Uncharacterized protein (CHLRE_03g145647v5), Chlamydomonas reinhardtii

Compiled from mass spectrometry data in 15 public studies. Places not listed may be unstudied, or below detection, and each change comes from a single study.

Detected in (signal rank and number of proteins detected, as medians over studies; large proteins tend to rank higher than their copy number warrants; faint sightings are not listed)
- cultured cells | #960 of 2700 (14 studies, middle half 640 to 1200)

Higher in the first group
- high light for 24 h vs normal light — Chlamydomonas reinhardtii cells grown photoautotrophically in TP medium (strains CC-124, CC-125 and CC-4375 IFT46::YFP) — 2.7-fold (n=12)

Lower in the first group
- very low CO2 (24 h) vs high CO2, in wild type — Chlamydomonas reinhardtii CC-4349 cells grown photoautotrophically — 2.3-fold (n=6)
- CP12 deletion vs wild type, at high CO2 — Chlamydomonas reinhardtii CC-4349 cells grown photoautotrophically — 2.4-fold (n=6)